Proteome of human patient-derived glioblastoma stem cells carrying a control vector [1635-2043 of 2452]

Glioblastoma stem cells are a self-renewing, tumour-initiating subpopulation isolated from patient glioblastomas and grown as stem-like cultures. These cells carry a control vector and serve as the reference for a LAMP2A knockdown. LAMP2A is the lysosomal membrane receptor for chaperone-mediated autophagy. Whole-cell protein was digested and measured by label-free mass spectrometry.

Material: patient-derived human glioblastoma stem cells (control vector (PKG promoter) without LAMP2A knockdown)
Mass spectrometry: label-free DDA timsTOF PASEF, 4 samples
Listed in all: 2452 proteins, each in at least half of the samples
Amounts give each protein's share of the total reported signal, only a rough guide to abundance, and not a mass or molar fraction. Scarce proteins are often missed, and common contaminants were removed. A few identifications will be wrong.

INTS1 [Q8N201]: 36 ppm
EPN1 [Q9Y6I3]: 36 ppm
NOL6 [Q9H6R4]: 36 ppm
RPS29 [P62273]: 36 ppm
ADAM10 [O14672]: 36 ppm
KIDINS220 [Q9ULH0]: 36 ppm
CLPB [Q9H078]: 36 ppm
ATPAF1 [Q5TC12]: 36 ppm, found in 3 of 4
GLA [P06280]: 36 ppm
CETN2 [P41208]: 36 ppm
PDCD6IP [Q8WUM4]: 36 ppm
EIF1AX/EIF1AY [P47813]: 36 ppm
HTATSF1 [O43719]: 35 ppm
RPA3 [P35244]: 35 ppm
RAB43 [Q86YS6]: 35 ppm
POMK [Q9H5K3]: 35 ppm
FECH [P22830]: 35 ppm
ABAT [P80404]: 35 ppm
UHRF1 [Q96T88]: 35 ppm
PLXNA1 [Q9UIW2]: 35 ppm
UQCRB [P14927]: 35 ppm
VIRMA [Q69YN4]: 35 ppm
AKR7A2 [O43488]: 35 ppm
ABI1 [Q8IZP0]: 34 ppm
SNRNP40 [Q96DI7]: 34 ppm
LARP1 [Q6PKG0]: 34 ppm
HSD17B11 [Q8NBQ5]: 34 ppm
LSM4 [Q9Y4Z0]: 34 ppm
NUDC [Q9Y266]: 34 ppm
MRPS18A [Q9NVS2]: 34 ppm
NOL11 [Q9H8H0]: 34 ppm
EEF1A2 [Q05639]: 34 ppm
ETF1 [P62495]: 34 ppm
MRPS11 [P82912]: 34 ppm
ARL8A [Q96BM9]: 34 ppm
ATP6V0A2 [Q9Y487]: 34 ppm
EIF3D [O15371]: 34 ppm
ANP32B/ANP32A [Q92688]: 34 ppm
CD34 [P28906]: 33 ppm
PRKACA [P17612]: 33 ppm
TXNDC12 [O95881]: 33 ppm
HAX1 [O00165]: 33 ppm
MICU2 [Q8IYU8]: 33 ppm
UTP20 [O75691]: 33 ppm
WTAP [Q15007]: 33 ppm
DOCK4 [Q8N1I0]: 33 ppm, found in 2 of 4
EXOC2 [Q96KP1]: 33 ppm
EMG1 [Q92979]: 33 ppm
SELENOI [Q9C0D9]: 33 ppm
NDUFB11 [Q9NX14]: 33 ppm
MSH6 [P52701]: 33 ppm
PPP1CC [P36873]: 33 ppm
PSMA4 [P25789]: 33 ppm
RSF1 [Q96T23]: 33 ppm
YIF1A [O95070]: 32 ppm
AFDN [P55196]: 32 ppm
MIF [P14174]: 32 ppm
SREK1 [Q8WXA9]: 32 ppm
BST2 [Q10589]: 32 ppm
TMF1 [P82094]: 32 ppm
PVR [P15151]: 32 ppm
NDUFA8 [P51970]: 32 ppm
CORO1B [Q9BR76]: 32 ppm
ALG6 [Q9Y672]: 32 ppm
WASF2/WASF3 [Q9Y6W5]: 32 ppm
GCAT [O75600]: 32 ppm
MRPS14 [O60783]: 32 ppm
RPS12 [P25398]: 32 ppm, found in 3 of 4
PSME3 [P61289]: 32 ppm
NEMP1 [O14524]: 32 ppm
RFC4 [P35249]: 32 ppm
LRATD2 [Q96KN1]: 32 ppm
MSI1 [O43347]: 32 ppm
PPP1R12A [O14974]: 32 ppm
LAMB2 [P55268]: 32 ppm
NUP43 [Q8NFH3]: 32 ppm
RETREG3 [Q86VR2]: 31 ppm
DNTTIP2 [Q5QJE6]: 31 ppm
BCKDHA [P12694]: 31 ppm
PARP14 [Q460N5]: 31 ppm
PXDN [Q92626]: 31 ppm
DAGLB [Q8NCG7]: 31 ppm
TOMM20 [Q15388]: 31 ppm
GLO1 [Q04760]: 31 ppm
NBAS [A2RRP1]: 31 ppm
TUBB6 [Q9BUF5]: 31 ppm
MRPL14 [Q6P1L8]: 31 ppm
NDUFC2/NDUFC2-KCTD14 [O95298]: 31 ppm
CBR1/CBR3 [P16152]: 31 ppm
HDLBP [Q00341]: 31 ppm
ALG1 [Q9BT22]: 31 ppm
SMARCC1 [Q92922]: 31 ppm
ERGIC2 [Q96RQ1]: 31 ppm
NRM [Q8IXM6]: 31 ppm
NRP2 [O60462]: 30 ppm
FASTKD5 [Q7L8L6]: 30 ppm
RRP12 [Q5JTH9]: 30 ppm
SNRPF [P62306]: 30 ppm
RDH14 [Q9HBH5]: 30 ppm
CD151 [P48509]: 30 ppm
CDIPT [O14735]: 30 ppm
CAPNS1 [P04632]: 30 ppm
NFU1 [Q9UMS0]: 30 ppm
BOP1 [Q14137]: 30 ppm
PI4K2A [Q9BTU6]: 30 ppm
SLC4A2 [P04920]: 30 ppm
CRNKL1 [Q9BZJ0]: 30 ppm
YIPF5 [Q969M3]: 30 ppm
CRYZ [Q08257]: 30 ppm
UQCRH/UQCRHL [P07919]: 30 ppm
NDUFB6 [O95139]: 30 ppm
SMARCA2 [P51531]: 29 ppm
TSPAN9 [O75954]: 29 ppm
NDUFB5 [O43674]: 29 ppm
MRPS17 [Q9Y2R5]: 29 ppm
IGF2BP3 [O00425]: 29 ppm
FNDC3A [Q9Y2H6]: 29 ppm
OGT [O15294]: 29 ppm
FAM98A [Q8NCA5]: 29 ppm
TOMM6 [Q96B49]: 29 ppm
CSNK2B [P67870]: 29 ppm
MRPL51 [Q4U2R6]: 29 ppm
PURA [Q00577]: 29 ppm
FLII [Q13045]: 29 ppm
SCAF4 [O95104]: 29 ppm
ELMOD2 [Q8IZ81]: 29 ppm
CDC73 [Q6P1J9]: 29 ppm
MINPP1 [Q9UNW1]: 29 ppm
BCS1L [Q9Y276]: 29 ppm
NEXN [Q0ZGT2]: 29 ppm
TXNL1 [O43396]: 28 ppm
CISD1 [Q9NZ45]: 28 ppm
PSME1 [Q06323]: 28 ppm
SYNE1 [Q8NF91]: 28 ppm, found in 3 of 4
YBX3 [P16989]: 28 ppm
POLRMT [O00411]: 28 ppm
STMN1 [P16949]: 28 ppm
OLA1 [Q9NTK5]: 28 ppm
SFXN2 [Q96NB2]: 28 ppm
NCAPD3 [P42695]: 28 ppm
AATF [Q9NY61]: 28 ppm
GPX8 [Q8TED1]: 27 ppm
LDAH [Q9H6V9]: 27 ppm
PAF1 [Q8N7H5]: 27 ppm
MRPS16 [Q9Y3D3]: 27 ppm
ALG2 [Q9H553]: 27 ppm
SIL1 [Q9H173]: 27 ppm
EEF1E1 [O43324]: 27 ppm
TALDO1 [P37837]: 27 ppm
COX20 [Q5RI15]: 27 ppm
PXMP2 [Q9NR77]: 27 ppm
ZNF207 [O43670]: 27 ppm
PPP2R5C [Q13362]: 27 ppm
JUN [P05412]: 27 ppm
PIP5K1A [Q99755]: 27 ppm
RRP9 [O43818]: 27 ppm
HLA-C [P10321]: 27 ppm, found in 3 of 4
SRGAP1/SRGAP2B/SRGAP2C/… [Q7Z6B7]: 27 ppm, found in 3 of 4
AUP1 [Q9Y679]: 27 ppm
NDUFA12 [Q9UI09]: 27 ppm
ITGA7 [Q13683]: 26 ppm, found in 3 of 4
FDXR [P22570]: 26 ppm
L2HGDH [Q9H9P8]: 26 ppm
TPM2 [P07951]: 26 ppm
TRRAP [Q9Y4A5]: 26 ppm
GOT1 [P17174]: 26 ppm
COX15 [Q7KZN9]: 26 ppm
PIGU [Q9H490]: 26 ppm
CSNK1A1/CSNK1A1L [P48729]: 26 ppm
WDR3 [Q9UNX4]: 26 ppm
CUTA [O60888]: 26 ppm
NOL9 [Q5SY16]: 26 ppm
EXOSC10 [Q01780]: 26 ppm
PREB [Q9HCU5]: 26 ppm
SUMO2/SUMO4/SUMO3 [P61956]: 26 ppm, found in 3 of 4
NDUFA6 [P56556]: 26 ppm
AKAP8 [O43823]: 26 ppm
RAB4A [P20338]: 26 ppm
ACOT1/ACOT2 [Q86TX2]: 26 ppm
ARCN1 [P48444]: 26 ppm
SAR1B [Q9Y6B6]: 26 ppm, found in 3 of 4
NDUFB9 [Q9Y6M9]: 26 ppm
MIA3 [Q5JRA6]: 26 ppm
TMEM245 [Q9H330]: 26 ppm
SMARCB1 [Q12824]: 26 ppm
GNG5 [P63218]: 26 ppm, found in 3 of 4
MRPL49 [Q13405]: 25 ppm
PSMD14 [O00487]: 25 ppm
SCAMP4 [Q969E2]: 25 ppm, found in 3 of 4
MSH2 [P43246]: 25 ppm
STX5 [Q13190]: 25 ppm
SIN3A [Q96ST3]: 25 ppm
STRBP [Q96SI9]: 25 ppm
DHX8 [Q14562]: 25 ppm
GPM6A [P51674]: 25 ppm
GNPAT [O15228]: 25 ppm
ALDH5A1 [P51649]: 25 ppm
FDX1 [P10109]: 25 ppm
NMNAT1 [Q9HAN9]: 25 ppm, found in 3 of 4
RFC2 [P35250]: 25 ppm
NDUFS5 [O43920]: 25 ppm
CHMP6 [Q96FZ7]: 25 ppm
CMPK1 [P30085]: 25 ppm
AKR1B1 [P15121]: 25 ppm
TGOLN2 [O43493]: 25 ppm
EIF3G [O75821]: 25 ppm
FARS2 [O95363]: 25 ppm
SURF1 [Q15526]: 25 ppm, found in 3 of 4
SNRPG/SNRPGP15 [P62308]: 25 ppm
MRPL2 [Q5T653]: 24 ppm
NASP [P49321]: 24 ppm
CNPY3 [Q9BT09]: 24 ppm
ABHD11 [Q8NFV4]: 24 ppm
LAMTOR2 [Q9Y2Q5]: 24 ppm
LEMD3 [Q9Y2U8]: 24 ppm
KIAA1217 [Q5T5P2]: 24 ppm
ATAD2 [Q6PL18]: 24 ppm
YWHAH [Q04917]: 24 ppm
L1CAM [P32004]: 24 ppm
CDC37 [Q16543]: 24 ppm
POP1 [Q99575]: 24 ppm
ORMDL3 [Q8N138]: 24 ppm
MRPL27 [Q9P0M9]: 24 ppm, found in 3 of 4
BNIP1 [Q12981]: 24 ppm
TMEM68 [Q96MH6]: 23 ppm
FEN1 [P39748]: 23 ppm
TCERG1 [O14776]: 23 ppm
CAPN2 [P17655]: 23 ppm
ALG9 [Q9H6U8]: 23 ppm
TOR1B [O14657]: 23 ppm
CPNE1 [Q99829]: 23 ppm
USP9X/USP9Y [Q93008]: 23 ppm
HPCAL1/NCALD [P37235]: 23 ppm
NUP54 [Q7Z3B4]: 23 ppm
SRPK1 [Q96SB4]: 23 ppm, found in 3 of 4
TPT1 [P13693]: 23 ppm
EXOSC7 [Q15024]: 23 ppm
SLC23A2 [Q9UGH3]: 23 ppm
RRP8 [O43159]: 23 ppm
ACSS3 [Q9H6R3]: 23 ppm, found in 3 of 4
LSM2 [Q9Y333]: 23 ppm
OXSR1 [O95747]: 23 ppm
FGF2 [Q5IS69]: 23 ppm
PTBP3 [O95758]: 23 ppm
ARF5 [P84085]: 23 ppm
PEBP1 [P30086]: 23 ppm
SERPINB6 [P35237]: 22 ppm
GPR89B/GPR89A [P0CG08]: 22 ppm
RBM15 [Q96T37]: 22 ppm
NR2F1/NR2F2 [P10589]: 22 ppm
APP [Q5IS80]: 22 ppm
PSAT1 [Q9Y617]: 22 ppm
IMPDH2 [P12268]: 22 ppm
TEX2 [Q8IWB9]: 22 ppm
TARS2 [Q9BW92]: 22 ppm
YME1L1 [Q96TA2]: 22 ppm
HUWE1 [Q7Z6Z7]: 22 ppm
LRPAP1 [P30533]: 22 ppm
RAB24 [Q969Q5]: 22 ppm
HDGF [P51858]: 22 ppm
PLGRKT [Q9HBL7]: 22 ppm, found in 3 of 4
CDKN2AIP [Q9NXV6]: 22 ppm
MRPL46 [Q9H2W6]: 22 ppm
RAB2B [Q8WUD1]: 21 ppm
ARHGEF2 [Q92974]: 21 ppm
RO60 [P10155]: 21 ppm
ABCE1 [P61221]: 21 ppm
DNAH5 [Q8TE73]: 21 ppm, found in 3 of 4
NFXL1 [Q6ZNB6]: 21 ppm
ITGB5 [P18084]: 21 ppm
GEMIN5 [Q8TEQ6]: 21 ppm
OXA1L [Q15070]: 21 ppm
UGT8 [Q16880]: 21 ppm
STAG1 [Q8WVM7]: 21 ppm
CTPS1 [P17812]: 21 ppm
CD82 [P27701]: 21 ppm
ITGB8 [P26012]: 21 ppm
WBP11 [Q9Y2W2]: 21 ppm
NECTIN2 [Q92692]: 21 ppm, found in 3 of 4
DCAKD [Q8WVC6]: 21 ppm
NIBAN1 [Q9BZQ8]: 21 ppm
UTP18 [Q9Y5J1]: 21 ppm
TP53BP1 [Q12888]: 21 ppm
FAHD1 [Q6P587]: 20 ppm
RRP1 [P56182]: 20 ppm
KIF14 [Q15058]: 20 ppm
POFUT2 [Q9Y2G5]: 20 ppm
SOD1 [P00441]: 20 ppm
GPT2 [Q8TD30]: 20 ppm, found in 3 of 4
MESD [Q14696]: 20 ppm
EFHD2 [Q96C19]: 20 ppm
CHMP4B [Q9H444]: 20 ppm
POLR1B [Q9H9Y6]: 20 ppm
MPST [P25325]: 20 ppm
CHAMP1 [Q96JM3]: 20 ppm
COPS3 [Q9UNS2]: 20 ppm
VLDLR [P98155]: 20 ppm
PTMA [P06454]: 20 ppm
SPTLC2 [O15270]: 20 ppm
MET [P08581]: 20 ppm
CEBPZ [Q03701]: 20 ppm
POLR2H [P52434]: 20 ppm, found in 3 of 4
MMAB [Q96EY8]: 20 ppm
FRYL [O94915]: 20 ppm
EMC8 [O43402]: 20 ppm
ZC3H14 [Q6PJT7]: 20 ppm
EPB41 [P11171]: 20 ppm
PRPS2/PRPS1 [P11908]: 20 ppm
PSMB6 [P28072]: 20 ppm
NDUFAF3 [Q9BU61]: 20 ppm
TASOR [Q9UK61]: 20 ppm
TTYH3 [Q9C0H2]: 20 ppm
ERAL1 [O75616]: 19 ppm
EXD2 [Q9NVH0]: 19 ppm
COX5B [P10606]: 19 ppm
NRCAM [Q92823]: 19 ppm
DSTN [P60981]: 19 ppm
GOLGA7 [Q7Z5G4]: 19 ppm
COPS2 [P61201]: 19 ppm
SLC25A17 [O43808]: 19 ppm
PPT1 [P50897]: 19 ppm
SDC1 [P18827]: 19 ppm
OAS3 [Q9Y6K5]: 19 ppm
LIN7A [O14910]: 19 ppm
PPAN [Q9NQ55]: 19 ppm
HS2ST1 [Q7LGA3]: 19 ppm
POGLUT2 [Q6UW63]: 19 ppm
STX18 [Q9P2W9]: 19 ppm
ERC2/ERC1 [O15083]: 19 ppm
RRP15 [Q9Y3B9]: 19 ppm
ATP6V1H [Q9UI12]: 19 ppm
MAPK1 [P28482]: 19 ppm
MACROH2A2 [Q9P0M6]: 19 ppm
HRAS [P01112]: 19 ppm, found in 3 of 4
ZMYM3 [Q14202]: 18 ppm
TPBG [Q13641]: 18 ppm
LPGAT1 [Q92604]: 18 ppm
ABCC4 [O15439]: 18 ppm, found in 3 of 4
RCOR1 [Q9UKL0]: 18 ppm
TMEM30A [Q9NV96]: 18 ppm
TEFM [Q96QE5]: 18 ppm
B3GAT3 [O94766]: 18 ppm
NDUFAF2 [Q8N183]: 18 ppm
PTTG1IP [P53801]: 18 ppm
RBM15B [Q8NDT2]: 18 ppm
H6PD [O95479]: 18 ppm
APOBEC3B [Q9UH17]: 18 ppm
TOX4/TOX2/TOX3 [O94842]: 18 ppm
EPS8 [Q12929]: 18 ppm
BLVRA [P53004]: 18 ppm
CERS6 [Q6ZMG9]: 18 ppm
RPRD1B/RPRD1A [Q9NQG5]: 18 ppm
MGAT1 [P26572]: 18 ppm
FADS1 [O60427]: 18 ppm
MRE11 [P49959]: 18 ppm
THOC6 [Q86W42]: 18 ppm
NDUFV2 [P19404]: 18 ppm
GDI1 [P60028]: 18 ppm
YTHDF2 [Q9Y5A9]: 17 ppm
TRMU [O75648]: 17 ppm
NUP58 [Q9BVL2]: 17 ppm
PKD2 [Q13563]: 17 ppm
CLPX [O76031]: 17 ppm
EARS2 [Q5JPH6]: 17 ppm
KIF4A/KIF4B [O95239]: 17 ppm
SARM1 [Q6SZW1]: 17 ppm
SIGMAR1 [Q99720]: 17 ppm
WDR82 [Q6UXN9]: 17 ppm
MRM3 [Q9HC36]: 17 ppm
GNG10 [P50151]: 17 ppm
WARS1 [P23381]: 17 ppm
PCM1 [Q15154]: 17 ppm
NUP88 [Q99567]: 17 ppm
MAOA [P21397]: 17 ppm
SLC26A6 [Q9BXS9]: 17 ppm
WDR5 [P61964]: 17 ppm
SCFD2 [Q8WU76]: 17 ppm
SENP3 [Q9H4L4]: 17 ppm
SARS1 [P49591]: 17 ppm
GTPBP10 [A4D1E9]: 17 ppm
COX6B1 [P14854]: 17 ppm
RFC3 [P40938]: 17 ppm
ACSF3 [Q4G176]: 17 ppm
FSTL1 [Q12841]: 17 ppm
CYP27A1 [Q02318]: 16 ppm
ANXA6 [P08133]: 16 ppm
TEAD1/TEAD3 [P28347]: 16 ppm
ANKFY1 [Q9P2R3]: 16 ppm
MRPS33 [Q9Y291]: 16 ppm
PANX1 [Q96RD7]: 16 ppm
SCPEP1 [Q9HB40]: 16 ppm, found in 3 of 4
MFF [Q9GZY8]: 16 ppm
RPP30 [P78346]: 16 ppm
CMAS [Q8NFW8]: 16 ppm
SMC2 [O95347]: 16 ppm
COQ9 [O75208]: 16 ppm
RPL36AL [Q969Q0]: 16 ppm
WDR12 [Q9GZL7]: 16 ppm
THOC1 [Q96FV9]: 16 ppm
GDAP1 [Q8TB36]: 16 ppm
MIPEP [Q99797]: 16 ppm, found in 3 of 4
MRPL40 [Q9NQ50]: 16 ppm
FXR2 [P51116]: 16 ppm
SDCBP [O00560]: 15 ppm
CD2BP2 [O95400]: 15 ppm
HIP1 [O00291]: 15 ppm
GOLGA5 [Q8TBA6]: 15 ppm
CLINT1 [Q14677]: 15 ppm
KDSR [Q06136]: 15 ppm